**Gallus gallus NR2C2AP – Uncharacterized protein**

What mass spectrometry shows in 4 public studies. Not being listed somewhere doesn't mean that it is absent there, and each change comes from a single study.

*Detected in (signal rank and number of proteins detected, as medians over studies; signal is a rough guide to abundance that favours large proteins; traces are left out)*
  brain; no. 2900 of 6300 (1 study)
  midbrain; no. 3300 of 5800 (1 study)
  bursa of Fabricius (Gallus gallus with Reticuloendotheliosis virus); no. 3800 of 5600 (1 study)

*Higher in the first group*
  day 15 vs day 1 of chondrogenic culture — chondrogenic micromass cultures from chicken embryonic limb bud chondroprogenitor cells — 2.2× (n=3)
  day 6 vs day 1 of chondrogenic culture — chondrogenic micromass cultures from chicken embryonic limb bud chondroprogenitor cells — 1.8× (n=3)